# Os09g0375000 – phosphopyruvate hydratase in Oryza sativa

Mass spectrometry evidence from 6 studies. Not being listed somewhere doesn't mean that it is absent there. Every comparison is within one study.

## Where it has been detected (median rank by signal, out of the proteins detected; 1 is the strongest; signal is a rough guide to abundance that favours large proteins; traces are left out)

* leaf — no. 1200 of 7800 (3 studies, 1100 to 5400)
* shoot — no. 1200 of 4300 (1 study)
* seed — no. 1500 of 6000 (1 study)
* cultured cells — no. 910 of 1900 (1 study)
* shoot (Oryza sativa with Rhizoctonia solani) — no. 1400 of 4300 (1 study)
* seedling — no. 2200 of 4200 (1 study)